TCDM_07108 (Uncharacterized protein) in Trypanosoma cruzi

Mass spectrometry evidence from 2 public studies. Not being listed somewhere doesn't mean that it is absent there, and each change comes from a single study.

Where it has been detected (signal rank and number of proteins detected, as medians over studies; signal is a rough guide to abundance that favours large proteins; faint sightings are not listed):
cultured cells [no. 1600 of 3400 (2 studies, 1600 to 1700)]

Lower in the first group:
metacyclic trypomastigotes vs epimastigotes, in Trypanosoma cruzi Sylvio X10 metacyclic trypomastigotes purified from culture vs Trypanosoma cruzi Sylvio X10 epimastigotes from axenic culture: 3.3-fold (n=4)
amastigotes vs epimastigotes, in Trypanosoma cruzi Sylvio X10 amastigotes purified from infected H9-C2 cardiomyocyte cultures vs Trypanosoma cruzi Sylvio X10 epimastigotes from axenic culture: 9-fold (n=4)
cell-derived trypomastigotes vs epimastigotes, in Trypanosoma cruzi Sylvio X10 cell culture-derived trypomastigotes from infected H9-C2 cardiomyocyte cultures vs Trypanosoma cruzi Sylvio X10 epimastigotes from axenic culture: 3.5-fold (n=4)